## LOC100283380 (Elongation factor 1-delta 1), Zea mays [B6THU5]

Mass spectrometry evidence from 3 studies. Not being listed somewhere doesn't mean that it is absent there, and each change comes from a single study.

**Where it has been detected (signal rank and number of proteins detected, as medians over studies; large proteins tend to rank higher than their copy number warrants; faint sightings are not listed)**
leaf [#740 of 1500 (1 study)]
root [#1900 of 5200 (1 study)]

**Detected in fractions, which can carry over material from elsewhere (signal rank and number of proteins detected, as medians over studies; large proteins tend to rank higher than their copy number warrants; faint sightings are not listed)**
root, soluble fraction [#250 of 1100 (1 study)]

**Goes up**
leaves of popcorn maize seedlings of the osmotic-sensitive inbred line 1877-3 | PEG osmotic stress vs control in sensitive line | 2x (n=3)